Fatty acid hydroperoxide lyase 1 (VIT_12s0059g01060) in Vitis vinifera

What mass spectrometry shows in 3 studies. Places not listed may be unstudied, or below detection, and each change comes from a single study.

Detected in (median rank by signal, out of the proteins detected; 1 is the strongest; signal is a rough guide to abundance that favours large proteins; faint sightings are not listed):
berry skin (Vitis vinifera with Vitis labrusca)  no. 58 of 820 (1 study)
young leaf (Vitis vinifera with Grapevine red blotch virus)  no. 190 of 2400 (1 study)
young leaf  no. 200 of 2400 (1 study)
berry skin  no. 190 of 1000 (1 study)
leaf (Vitis vinifera with Grapevine red blotch virus)  no. 500 of 3000 (1 study)
leaf  no. 550 of 2900 (1 study)
berry skin (Vitis vinifera with Vitis berlandieri with Vitis riparia)  no. 420 of 1000 (1 study)
leaf petiole (Vitis vinifera with Grapevine red blotch virus)  no. 1300 of 4000 (1 study)
berry mesocarp  no. 770 of 1400 (1 study)
leaf petiole  no. 1600 of 3900 (1 study)

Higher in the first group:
veraison vs pre-veraison — berry mesocarp of Niagara Rosada grapevine — 2.2-fold (n=3)

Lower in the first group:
post-veraison vs veraison — berry mesocarp of Niagara Rosada grapevine — 2.1-fold (n=3)